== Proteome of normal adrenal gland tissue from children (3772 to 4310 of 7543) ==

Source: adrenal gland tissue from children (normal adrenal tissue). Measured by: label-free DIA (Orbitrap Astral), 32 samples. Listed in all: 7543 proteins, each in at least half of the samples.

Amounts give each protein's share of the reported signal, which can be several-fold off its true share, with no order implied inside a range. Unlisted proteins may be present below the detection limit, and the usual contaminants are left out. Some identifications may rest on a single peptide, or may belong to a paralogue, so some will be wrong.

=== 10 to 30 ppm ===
Gene	Protein
AASS	Alpha-aminoadipic semialdehyde synthase, mitochondrial
ABCA6	ATP-binding cassette sub-family A member 6
ABCD4	Lysosomal cobalamin transporter ABCD4
ABHD12	Lysophosphatidylserine lipase ABHD12
ABL1	Tyrosine-protein kinase ABL1
ACAD10	Acyl-CoA dehydrogenase family member 10
ACD	Adrenocortical dysplasia protein homolog
ACE	Angiotensin-converting enzyme
ACYP2	Acylphosphatase-2
ADAM10	Disintegrin and metalloproteinase domain-containing protein 10
ADCK5	Uncharacterized aarF domain-containing protein kinase 5
ADD2	Beta-adducin
ADGRL2	Adhesion G protein-coupled receptor L2
ADISSP	Adipose-secreted signaling protein
ADK	Adenosine kinase
ADPRH	ADP-ribosylhydrolase ARH1
AGO3	Protein argonaute-3
AHCYL2	Adenosylhomocysteinase 3
AHDC1	Transcription factor Gibbin
AKAP7	A-kinase anchor protein 7 isoform gamma
AKT1	RAC-alpha serine/threonine-protein kinase
AKT2	RAC-beta serine/threonine-protein kinase
ALDH1L2	Mitochondrial 10-formyltetrahydrofolate dehydrogenase
ALG13	UDP-N-acetylglucosamine transferase subunit ALG13
AP1G2	AP-1 complex subunit gamma-like 2
AP5S1	AP-5 complex subunit sigma-1
APP	Amyloid-beta precursor protein
APTX	Aprataxin
ARB2A	Cotranscriptional regulator ARB2A
ARHGAP23	Rho GTPase-activating protein 23
ARHGEF10	Rho guanine nucleotide exchange factor 10
ARHGEF17	Rho guanine nucleotide exchange factor 17
ARHGEF18	Rho guanine nucleotide exchange factor 18
ARID1A	AT-rich interactive domain-containing protein 1A
ARL15	ADP-ribosylation factor-like protein 15
ARL5A	ADP-ribosylation factor-like protein 5A
ARMCX3	Armadillo repeat-containing X-linked protein 3
ASCC1	Activating signal cointegrator 1 complex subunit 1
ASH2L	Set1/Ash2 histone methyltransferase complex subunit ASH2
ATG5	Autophagy protein 5
ATP2B1	Plasma membrane calcium-transporting ATPase 1
ATP6V1C1	V-type proton ATPase subunit C 1
ATP8A1	Phospholipid-transporting ATPase IA
ATRX	Transcriptional regulator ATRX
AXL	Tyrosine-protein kinase receptor UFO
BABAM1	BRISC and BRCA1-A complex member 1
BABAM2	BRISC and BRCA1-A complex member 2
BBS2	BBSome complex member BBS2
BCL7C	B-cell CLL/lymphoma 7 protein family member C
BCR	Breakpoint cluster region protein
BET1L	BET1-like protein
BICD2	Protein bicaudal D homolog 2
BLOC1S1	Biogenesis of lysosome-related organelles complex 1 subunit 1
BOP1	Ribosome biogenesis protein BOP1
BRK1	Protein BRICK1
BROX	BRO1 domain-containing protein BROX
BTAF1	TATA-binding protein-associated factor 172
BTF3	Transcription factor BTF3
C11orf68	UPF0696 protein C11orf68
C6orf47	Uncharacterized protein C6orf47
CARMIL1	F-actin-uncapping protein LRRC16A
CASKIN1	Caskin-1
CBFB	Core-binding factor subunit beta
CCDC102A	Coiled-coil domain-containing protein 102A
CCDC27	Coiled-coil domain-containing protein 27
CCDC51	Mitochondrial potassium channel
CCDC86	Coiled-coil domain-containing protein 86
CCN3	CCN family member 3
CD276	CD276 antigen
CDC42BPA	Serine/threonine-protein kinase MRCK alpha
CDK6	Cyclin-dependent kinase 6
CEACAM1	Cell adhesion molecule CEACAM1
CELF1	CUGBP Elav-like family member 1
CGNL1	Cingulin-like protein 1
CHCHD6	MICOS complex subunit MIC25
CHD2	Chromodomain-helicase-DNA-binding protein 2
CHD3	Chromodomain-helicase-DNA-binding protein 3
CHN1	Chimerin 1
CIAO3	Cytosolic iron-sulfur assembly component 3
CILP2	Cartilage intermediate layer protein 2
CIZ1	Cip1-interacting zinc finger protein
CLTA	Clathrin light chain A
CNNM3	Metal transporter CNNM3
CNOT10	CCR4-NOT transcription complex subunit 10
CNTN1	Contactin-1
COG3	Conserved oligomeric Golgi complex subunit 3
COL4A3	Collagen alpha-3(IV) chain
COL4A5	Collagen alpha-5(IV) chain
COL6A6	Collagen alpha-6(VI) chain
COMMD4	COMM domain-containing protein 4
COMMD9	COMM domain-containing protein 9
COQ3	Ubiquinone biosynthesis O-methyltransferase, mitochondrial
CPN2	Carboxypeptidase N subunit 2
CRTC2	CREB-regulated transcription coactivator 2
CSNK2A2	Casein kinase II subunit alpha'
CTNNA2	Catenin alpha-2
CTPS1	CTP synthase 1
CTSH	Pro-cathepsin H
CYFIP2	Cytoplasmic FMR1-interacting protein 2
CYP4V2	Cytochrome P450 4V2
CYTH3	Cytohesin-3
DAB2IP	Disabled homolog 2-interacting protein
DAPK3	Death-associated protein kinase 3
DDA1	DET1- and DDB1-associated protein 1
DDX10	Probable ATP-dependent RNA helicase DDX10
DDX54	ATP-dependent RNA helicase DDX54
DDX56	Probable ATP-dependent RNA helicase DDX56
DENND2B	DENN domain-containing protein 2B
DENND4C	DENN domain-containing protein 4C
DENR	Density-regulated protein
DHRS11	Dehydrogenase/reductase SDR family member 11
DHRSX	Polyprenol dehydrogenase
DHX16	Pre-mRNA-splicing factor ATP-dependent RNA helicase DHX16
DHX29	ATP-dependent RNA helicase DHX29
DHX36	ATP-dependent DNA/RNA helicase DHX36
DHX37	Probable ATP-dependent RNA helicase DHX37
DNAJC7	DnaJ homolog subfamily C member 7
DNM1	Dynamin-1
DOCK1	Dedicator of cytokinesis protein 1
DOCK11	Dedicator of cytokinesis protein 11
DOCK6	Dedicator of cytokinesis protein 6
DOK2	Docking protein 2
DPP10	Inactive dipeptidyl peptidase 10
DPYD	Dihydropyrimidine dehydrogenase [NADP(+)]
DVL1	Segment polarity protein dishevelled homolog DVL-1
EDC3	Enhancer of mRNA-decapping protein 3
EHBP1L1	EH domain-binding protein 1-like protein 1
EIF2B2	Translation initiation factor eIF2B subunit beta
EIF3M	Eukaryotic translation initiation factor 3 subunit M
EIF4EBP2	Eukaryotic translation initiation factor 4E-binding protein 2
EMC3	ER membrane protein complex subunit 3
ENPP1	Ectonucleotide pyrophosphatase/phosphodiesterase family member 1
ENPP4	Bis(5'-adenosyl)-triphosphatase ENPP4
EOGT	EGF domain-specific O-linked N-acetylglucosamine transferase
EPHB4	Ephrin type-B receptor 4
EPN2	Epsin-2
EPX	Eosinophil peroxidase
ESAM	Endothelial cell-selective adhesion molecule
EXD2	Exonuclease 3'-5' domain-containing protein 2
EXOC3L2	Exocyst complex component 3-like protein 2
EXOG	Nuclease EXOG, mitochondrial
EXOSC6	Exosome complex component MTR3
FAAH	Fatty-acid amide hydrolase 1
FABP5	Fatty acid-binding protein 5
FAF1	FAS-associated factor 1
FAM98A	Protein FAM98A
FBXL12	F-box/LRR-repeat protein 12
FBXL18	F-box/LRR-repeat protein 18
FBXL8	F-box/LRR-repeat protein 8
FBXO3	F-box only protein 3
FBXO7	F-box only protein 7
FCGR3A	Low affinity immunoglobulin gamma Fc region receptor III-A
FHIP2B	FHF complex subunit HOOK-interacting protein 2B
FIBP	Acidic fibroblast growth factor intracellular-binding protein
FMNL1	Formin-like protein 1
FMNL3	Formin-like protein 3
FRMD8	FERM domain-containing protein 8
FRYL	Protein furry homolog-like
FTO	Alpha-ketoglutarate-dependent dioxygenase FTO
FTSJ3	pre-rRNA 2'-O-ribose RNA methyltransferase FTSJ3
FXR2	RNA-binding protein FXR2
GABPA	GA-binding protein alpha chain
GALE	UDP-glucose 4-epimerase
GATA6	Transcription factor GATA-6
GATC	Glutamyl-tRNA(Gln) amidotransferase subunit C, mitochondrial
GDAP2	Ganglioside-induced differentiation-associated protein 2
GFM2	Ribosome-releasing factor 2, mitochondrial
GGA2	ADP-ribosylation factor-binding protein GGA2
GIMAP7	GTPase IMAP family member 7
GNAZ	Guanine nucleotide-binding protein G(z) subunit alpha
GNL3	Guanine nucleotide-binding protein-like 3
GOLIM4	Golgi integral membrane protein 4
GOLT1B	Vesicle transport protein GOT1B
GOPC	Golgi-associated PDZ and coiled-coil motif-containing protein
GP1BA	Platelet glycoprotein Ib alpha chain
GPCPD1	Glycerophosphocholine phosphodiesterase GPCPD1
GPD1	Glycerol-3-phosphate dehydrogenase [NAD(+)], cytoplasmic
GPHN	Gephyrin
GRAMD1B	Protein Aster-B
GRWD1	Glutamate-rich WD repeat-containing protein 1
GSTT2B	Glutathione S-transferase theta-2B
GTF2F1	General transcription factor IIF subunit 1
GTF2H2/GTF2H2C	General transcription factor IIH subunit 2
GUCY1A1	Guanylate cyclase soluble subunit alpha-1
GUF1	Translation factor GUF1, mitochondrial
GULP1	PTB domain-containing engulfment adapter protein 1
HAT1	Histone acetyltransferase type B catalytic subunit
HBZ	Hemoglobin subunit zeta
HDAC4	Histone deacetylase 4
HDAC5	Histone deacetylase 5
HEXD	Hexosaminidase D
HEXIM1	Protein HEXIM1
HIF1AN	Hypoxia-inducible factor 1-alpha inhibitor
HK3	Hexokinase-3
HLA-E	HLA class I histocompatibility antigen, alpha chain E
HMGA1	High mobility group protein HMG-I/HMG-Y
HMGB2	High mobility group protein B2
HPR	Haptoglobin-related protein
HSBP1	Heat shock factor-binding protein 1
HSF1	Heat shock factor protein 1
HSP90AA4P	Putative heat shock protein HSP 90-alpha A4
HSP90AB2P	Putative heat shock protein HSP 90-beta 2
HTATIP2	Protein HTATIP2
HTATSF1	17S U2 SnRNP complex component HTATSF1
IFIT5	Interferon-induced protein with tetratricopeptide repeats 5
IGHV1-69	Immunoglobulin heavy variable 1-69
IGKJ3	Immunoglobulin kappa joining 3
IGKV1-5	Immunoglobulin kappa variable 1-5
IGSF8	Immunoglobulin superfamily member 8
IL18	Interleukin-18
INA	Alpha-internexin
INO80	Chromatin-remodeling ATPase INO80
INTS7	Integrator complex subunit 7
IRAG1	Inositol 1,4,5-triphosphate receptor associated 1
ISG15	Ubiquitin-like protein ISG15
ISY1	Pre-mRNA-splicing factor ISY1 homolog
ITGA9	Integrin alpha-9
ITGB6	Integrin beta-6
JMJD6	Bifunctional arginine demethylase and lysyl-hydroxylase JMJD6
JPT1	Jupiter microtubule associated homolog 1
KBTBD2	Kelch repeat and BTB domain-containing protein 2
KDM5C	Lysine-specific demethylase 5C
KEAP1	Kelch-like ECH-associated protein 1
KIF2A	Kinesin-like protein KIF2A
KIF5A	Kinesin heavy chain isoform 5A
KIFAP3	Kinesin-associated protein 3
KIRREL1	Kin of IRRE-like protein 1
KMT2D	Histone-lysine N-methyltransferase 2D
L2HGDH	L-2-hydroxyglutarate dehydrogenase, mitochondrial
LAMA3	Laminin subunit alpha-3
LCAT	Phosphatidylcholine-sterol acyltransferase
LCN2	Neutrophil gelatinase-associated lipocalin
LEMD3	Inner nuclear membrane protein Man1
LGMN	Legumain
LIN7A	Protein lin-7 homolog A
LIPA	Lysosomal acid lipase/cholesteryl ester hydrolase
LMF1	Lipase maturation factor 1
LPAR1	Lysophosphatidic acid receptor 1
LRCH4	Leucine-rich repeat and calponin homology domain-containing protein 4
LRRC20	Leucine-rich repeat-containing protein 20
LRRC32	Transforming growth factor beta activator LRRC32
LRRC8C	Volume-regulated anion channel subunit LRRC8C
LSAMP	Limbic system-associated membrane protein
LSM14A	Protein LSM14 homolog A
LYPLA2	Acyl-protein thioesterase 2
M6PR	Cation-dependent mannose-6-phosphate receptor
MAD2L1	Mitotic spindle assembly checkpoint protein MAD2A
MANBA	Beta-mannosidase
MAP2K1	Dual specificity mitogen-activated protein kinase kinase 1
MAP7D1	MAP7 domain-containing protein 1
MAPRE2	Microtubule-associated protein RP/EB family member 2
MBL2	Mannose-binding protein C
MBLAC2	Acyl-coenzyme A thioesterase MBLAC2
MCMBP	Mini-chromosome maintenance complex-binding protein
MCU	Calcium uniporter protein, mitochondrial
ME3	NADP-dependent malic enzyme, mitochondrial
MED15	Mediator of RNA polymerase II transcription subunit 15
MED23	Mediator of RNA polymerase II transcription subunit 23
METTL13	eEF1A lysine and N-terminal methyltransferase
MFAP1	Microfibrillar-associated protein 1
MFN1	Mitofusin-1
MFN2	Mitofusin-2
MGAT1	Alpha-1,3-mannosyl-glycoprotein 2-beta-N-acetylglucosaminyltransferase
MGAT2	Alpha-1,6-mannosyl-glycoprotein 2-beta-N-acetylglucosaminyltransferase
MICAL2	[F-actin]-monooxygenase MICAL2
MICALL2	MICAL-like protein 2
MKRN2	E3 ubiquitin-protein ligase makorin-2
MLH1	DNA mismatch repair protein Mlh1
MMAA	Methylmalonic aciduria type A protein, mitochondrial
MMP2	72 kDa type IV collagenase
MMRN1	Multimerin-1
MNAT1	CDK-activating kinase assembly factor MAT1
MOB2	MOB kinase activator 2
MPC2	Mitochondrial pyruvate carrier 2
MPZL1	Myelin protein zero-like protein 1
MRPS15	Small ribosomal subunit protein uS15m
MRPS21	Small ribosomal subunit protein bS21m
MTFMT	Methionyl-tRNA formyltransferase, mitochondrial
MTFP1	Mitochondrial fission process protein 1
MTMR12	Myotubularin-related protein 12
MTMR2	Phosphatidylinositol-3,5-bisphosphate 3-phosphatase MTMR2
MTMR6	Phosphatidylinositol-3,5-bisphosphate 3-phosphatase MTMR6
MTPAP	Poly(A) RNA polymerase, mitochondrial
MYO1E	Unconventional myosin-Ie
MZT2B	Mitotic-spindle organizing protein 2B
NAB2	NGFI-A-binding protein 2
NADSYN1	Glutamine-dependent NAD(+) synthetase
NBEA	Neurobeachin
NCKAP1L	Nck-associated protein 1-like
NCOR2	Nuclear receptor corepressor 2
NDUFA2	NADH dehydrogenase [ubiquinone] 1 alpha subcomplex subunit 2
NDUFAF5	Arginine-hydroxylase NDUFAF5, mitochondrial
NDUFS4	NADH dehydrogenase [ubiquinone] iron-sulfur protein 4, mitochondrial
NECTIN2	Nectin-2
NEMF	Ribosome quality control complex subunit NEMF
NEMP1	Nuclear envelope integral membrane protein 1
NF1	Neurofibromin
NFYC	Nuclear transcription factor Y subunit gamma
NMI	N-myc-interactor
NOC2L	Nucleolar complex protein 2 homolog
NOS3	Nitric oxide synthase 3
NR2C2	Nuclear receptor subfamily 2 group C member 2
NRF1	Nuclear respiratory factor 1
NSMCE4A	Non-structural maintenance of chromosomes element 4 homolog A
NUFIP2	FMR1-interacting protein NUFIP2
NUP35	Nucleoporin NUP35
NUP43	Nucleoporin Nup43
OAS2	2'-5'-oligoadenylate synthase 2
OBSL1	Obscurin-like protein 1
OSBPL1A	Oxysterol-binding protein-related protein 1
OSGEPL1	tRNA N6-adenosine threonylcarbamoyltransferase, mitochondrial
OTULIN	Ubiquitin thioesterase otulin
PAPOLA	Poly(A) polymerase alpha
PARD3	Partitioning defective 3 homolog
PARP10	Protein mono-ADP-ribosyltransferase PARP10
PARP9	Protein mono-ADP-ribosyltransferase PARP9
PARVB	Beta-parvin
PCNA	Proliferating cell nuclear antigen
PCNT	Pericentrin
PCP4	Calmodulin regulator protein PCP4
PDCD11	Protein RRP5 homolog
PDCL3	Phosducin-like protein 3
PDK4	[Pyruvate dehydrogenase (acetyl-transferring)] kinase isozyme 4, mitochondrial
PDS5A	Sister chromatid cohesion protein PDS5 homolog A
PDZD8	PDZ domain-containing protein 8
PEX19	Peroxisomal biogenesis factor 19
PGS1	CDP-diacylglycerol--glycerol-3-phosphate 3-phosphatidyltransferase, mitochondrial
PIK3C2A	Phosphatidylinositol 4-phosphate 3-kinase C2 domain-containing subunit alpha
PIN4	Peptidyl-prolyl cis-trans isomerase NIMA-interacting 4
PIP4K2C	Phosphatidylinositol 5-phosphate 4-kinase type-2 gamma
PKN1	Serine/threonine-protein kinase N1
PLCD3	1-phosphatidylinositol 4,5-bisphosphate phosphodiesterase delta-3
PLCXD3	PI-PLC X domain-containing protein 3
PLEKHA6	Pleckstrin homology domain-containing family A member 6
PLIN2	Perilipin-2
PLSCR1	Phospholipid scramblase 1
PNMT	Phenylethanolamine N-methyltransferase
POGLUT3	Protein O-glucosyltransferase 3
POGZ	Pogo transposable element with ZNF domain
POLG2	DNA polymerase subunit gamma-2
POLR1A	DNA-directed RNA polymerase I subunit RPA1
POLR1C	DNA-directed RNA polymerases I and III subunit RPAC1
POLR2J/POLR2J2/POLR2J3	DNA-directed RNA polymerase II subunit RPB11-a
POP1	Ribonucleases P/MRP protein subunit POP1
PPM1B	Protein phosphatase 1B
PPOX	Protoporphyrinogen oxidase
PPP1R13L	RelA-associated inhibitor
PPP1R2	Protein phosphatase inhibitor 2
PPP2R5B	Serine/threonine-protein phosphatase 2A 56 kDa regulatory subunit beta isoform
PPP2R5E	Serine/threonine-protein phosphatase 2A 56 kDa regulatory subunit epsilon isoform
PPP6C	Serine/threonine-protein phosphatase 6 catalytic subunit
PREPL	Prolyl endopeptidase-like
PROC	Vitamin K-dependent protein C
PROS1	Vitamin K-dependent protein S
PRPF38B	Pre-mRNA-splicing factor 38B
PRPF39	Pre-mRNA-processing factor 39
PRRC2A	Protein PRRC2A
PRRC2C	Protein PRRC2C
PSMG3	Proteasome assembly chaperone 3
PTER	N-acetyltaurine hydrolase
PTPN2	Tyrosine-protein phosphatase non-receptor type 2
PTPRF	Receptor-type tyrosine-protein phosphatase F
PUM1	Pumilio homolog 1
PUSL1	tRNA pseudouridine synthase-like 1
PXK	PX domain-containing protein kinase-like protein
PXMP2	Peroxisomal membrane protein 2
PYM1	Partner of Y14 and mago
QPCTL	Glutaminyl-peptide cyclotransferase-like protein
QSOX2	Sulfhydryl oxidase 2
RAB27A	Ras-related protein Rab-27A
RAB38	Ras-related protein Rab-38
RAB3B	Ras-related protein Rab-3B
RAB3D	Ras-related protein Rab-3D
RAF1	RAF proto-oncogene serine/threonine-protein kinase
RASAL3	RAS protein activator like-3
RBM26	RNA-binding protein 26
RBMS3	RNA-binding motif, single-stranded-interacting protein 3
RBP4	Retinol-binding protein 4
RBP7	Retinoid-binding protein 7
RBSN	Rabenosyn-5
RELCH	RAB11-binding protein RELCH
RENBP	N-acylglucosamine 2-epimerase
REPS1	RalBP1-associated Eps domain-containing protein 1
REPS2	RalBP1-associated Eps domain-containing protein 2
RETREG2	Reticulophagy regulator 2
REXO2	Oligoribonuclease, mitochondrial
RFC2	Replication factor C subunit 2
RFT1	Man(5)GlcNAc(2)-PP-dolichol translocation protein RFT1
RGS19	Regulator of G-protein signaling 19
RHOG	Rho-related GTP-binding protein RhoG
RMND1	Required for meiotic nuclear division protein 1 homolog
RNASE2	Non-secretory ribonuclease
RNASET2	Ribonuclease T2
RNF170	E3 ubiquitin-protein ligase RNF170
RNF214	RING finger protein 214
RPIA	Ribose-5-phosphate isomerase
RPL17	Large ribosomal subunit protein uL22
RPL27	Large ribosomal subunit protein eL27
RPS15	Small ribosomal subunit protein uS19
RRP1	Ribosomal RNA processing protein 1 homolog A
RRP12	RRP12-like protein
RRP9	U3 small nucleolar RNA-interacting protein 2
RWDD1	RWD domain-containing protein 1
RXRA	Retinoic acid receptor RXR-alpha
S100A16	Protein S100-A16
SAMD9	Sterile alpha motif domain-containing protein 9
SART1	U4/U6.U5 tri-snRNP-associated protein 1
SCAF4	SR-related and CTD-associated factor 4
SEC11C	Signal peptidase complex catalytic subunit SEC11C
SEC24D	Protein transport protein Sec24D
SEC61G	Protein transport protein Sec61 subunit gamma
SEMA4G	Semaphorin-4G
SEPTIN6	Septin-6
SERPINA7	Thyroxine-binding globulin
SGCG	Gamma-sarcoglycan
SH3BGRL2	SH3 domain-binding glutamic acid-rich-like protein 2
SH3D19	SH3 domain-containing protein 19
SH3KBP1	SH3 domain-containing kinase-binding protein 1
SHISA4	Protein shisa-4
SHOC2	Leucine-rich repeat protein SHOC-2
SIGLEC1	Sialoadhesin
SIKE1	Suppressor of IKBKE 1
SIN3A	Paired amphipathic helix protein Sin3a
SIPA1	Signal-induced proliferation-associated protein 1
SIRT5	NAD-dependent protein deacylase sirtuin-5, mitochondrial
SLC16A2	Monocarboxylate transporter 8
SLC25A46	Mitochondrial outer membrane protein SLC25A46
SLC26A2	Sulfate transporter
SLC27A2	Long-chain fatty acid transport protein 2
SLC2A4	Solute carrier family 2, facilitated glucose transporter member 4
SLC30A6	Zinc transporter 6
SLC35A2	UDP-galactose translocator
SLC39A11	Zinc transporter ZIP11
SLC39A6	Zinc transporter ZIP6
SLC43A3	Equilibrative nucleobase transporter 1
SLC4A2	Anion exchange protein 2
SLTM	SAFB-like transcription modulator
SMCHD1	Structural maintenance of chromosomes flexible hinge domain-containing protein 1
SMURF1	E3 ubiquitin-protein ligase SMURF1
SNCA	Alpha-synuclein
SNRPC	U1 small nuclear ribonucleoprotein C
SNX33	Sorting nexin-33
SNX7	Sorting nexin-7
SP3	Transcription factor Sp3
SPAG7	Sperm-associated antigen 7
SPG7	Mitochondrial inner membrane m-AAA protease component paraplegin
SPTLC2	Serine palmitoyltransferase 2
SRSF6	Serine/arginine-rich splicing factor 6
STK38L	Serine/threonine-protein kinase 38-like
STON1	Stonin-1
STX16	Syntaxin-16
STX18	Syntaxin-18
SUCLG1	Succinate--CoA ligase [ADP/GDP-forming] subunit alpha, mitochondrial
SUFU	Suppressor of fused homolog
SUOX	Sulfite oxidase, mitochondrial
SYK	Tyrosine-protein kinase SYK
TACC1	Transforming acidic coiled-coil-containing protein 1
TACO1	Translational activator of cytochrome c oxidase 1
TANC1	Protein TANC1
TAPBP	Tapasin
TARS3	Threonine--tRNA ligase 2, cytoplasmic
TASOR	Protein TASOR
TBC1D23	TBC1 domain family member 23
TBCE	Tubulin-specific chaperone E
TBRG4	FAST kinase domain-containing protein 4
TECPR2	Tectonin beta-propeller repeat-containing protein 2
TELO2	Telomere length regulation protein TEL2 homolog
TEP1	Telomerase protein component 1
TFB1M	Dimethyladenosine transferase 1, mitochondrial
TFCP2	Alpha-globin transcription factor CP2
TFIP11	Tuftelin-interacting protein 11
TGFB1	Transforming growth factor beta-1 proprotein
THOC7	THO complex subunit 7
TIMM10	Mitochondrial import inner membrane translocase subunit Tim10
TIMM21	Mitochondrial import inner membrane translocase subunit Tim21
TIMM23	Mitochondrial import inner membrane translocase subunit Tim23
TJAP1	Tight junction-associated protein 1
TLR3	Toll-like receptor 3
TMEM104	Transmembrane protein 104
TMEM126B	Complex I assembly factor TMEM126B, mitochondrial
TMEM35B	Transmembrane protein 35B
TMEM63A	Mechanosensitive cation channel TMEM63A
TOE1	Target of EGR1 protein 1
TOGARAM2	TOG array regulator of axonemal microtubules protein 2
TP53I11	Tumor protein p53-inducible protein 11
TPCN1	Two pore channel protein 1
TPSB2/TPSAB1	Tryptase beta-2
TRAM1	Translocating chain-associated membrane protein 1
TRAPPC1	Trafficking protein particle complex subunit 1
TRAPPC12	Trafficking protein particle complex subunit 12
TRAPPC5	Trafficking protein particle complex subunit 5
TRIM27	Zinc finger protein RFP
TRIM56	E3 ubiquitin-protein ligase TRIM56
TRIR	Telomerase RNA component interacting RNase
TSC22D2	TSC22 domain family protein 2
TSEN34	tRNA-splicing endonuclease subunit Sen34
TSPAN9	Tetraspanin-9
TTC7B	Tetratricopeptide repeat protein 7B
TUB	Tubby protein homolog
TXLNA	Alpha-taxilin
TYW5	tRNA wybutosine-synthesizing protein 5
UBE2L6	Ubiquitin/ISG15-conjugating enzyme E2 L6
UBE3C	Ubiquitin-protein ligase E3C
UBR1	E3 ubiquitin-protein ligase UBR1
UBR5	E3 ubiquitin-protein ligase UBR5
UCK1	Uridine-cytidine kinase 1
UNK	RING finger protein unkempt homolog
UQCC5	Ubiquinol-cytochrome c reductase complex assembly factor 5
URB1	Nucleolar pre-ribosomal-associated protein 1
URGCP	Up-regulator of cell proliferation
USP11	Ubiquitin carboxyl-terminal hydrolase 11
USP39	Ubiquitin carboxyl-terminal hydrolase 39
USP48	Ubiquitin carboxyl-terminal hydrolase 48
USP8	Ubiquitin carboxyl-terminal hydrolase 8
USP9Y	Ubiquitin carboxyl-terminal hydrolase 9Y
UTP20	Small subunit processome component 20 homolog
VAV3	Vav guanine nucleotide exchange factor 3
VIPAS39	Spermatogenesis-defective protein 39 homolog
VPS37A	Vacuolar protein sorting-associated protein 37A
VPS37B	Vacuolar protein sorting-associated protein 37B
VPS39	Vam6/Vps39-like protein
WAS	Actin nucleation-promoting factor WAS
WDR26	WD repeat-containing protein 26
WDR48	WD repeat-containing protein 48
WWC3	Protein WWC3
XAB2	Pre-mRNA-splicing factor SYF1
XPC	DNA repair protein complementing XP-C cells
XPO4	Exportin-4
XPO5	Exportin-5
YME1L1	ATP-dependent zinc metalloprotease YME1L1
YTHDF3	YTH domain-containing family protein 3
ZCCHC8	Zinc finger CCHC domain-containing protein 8
ZDHHC5	Palmitoyltransferase ZDHHC5
ZEB2	Zinc finger E-box-binding homeobox 2
ZFPL1	Zinc finger protein-like 1
ZFR	Zinc finger RNA-binding protein
ZFYVE1	Zinc finger FYVE domain-containing protein 1
ZMIZ1	Zinc finger MIZ domain-containing protein 1
ZZEF1	Zinc finger ZZ-type and EF-hand domain-containing protein 1